## Pseudomonas aeruginosa minD (Septum site-determining protein MinD)

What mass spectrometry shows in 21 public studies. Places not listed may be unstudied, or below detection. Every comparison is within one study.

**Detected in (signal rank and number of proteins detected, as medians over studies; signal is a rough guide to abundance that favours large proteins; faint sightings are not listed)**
• cultured cells (Pseudomonas aeruginosa with Pseudomonas phage WCHPA-P1): rank 89 of 3400 (1 study)
• cultured cells (Pseudomonas aeruginosa with Pseudomonas phage phiKZ): rank 130 of 3000 (2 studies, 110 to 150)
• cultured cells: rank 180 of 2700 (16 studies, middle half 160 to 250)
• intracellular in epithelial cells (Pseudomonas aeruginosa with Homo sapiens): rank 330 of 4200 (1 study)
• pellicle biofilm: rank 1200 of 1800 (1 study)

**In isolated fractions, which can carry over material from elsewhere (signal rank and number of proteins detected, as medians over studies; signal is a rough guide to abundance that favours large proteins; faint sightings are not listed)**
• cultured cells, cell surface: rank 86 of 930 (1 study)
• cultured cells, soluble fraction: rank 140 of 2200 (1 study)
• cultured cells, extracellular vesicles: rank 290 of 1800 (1 study)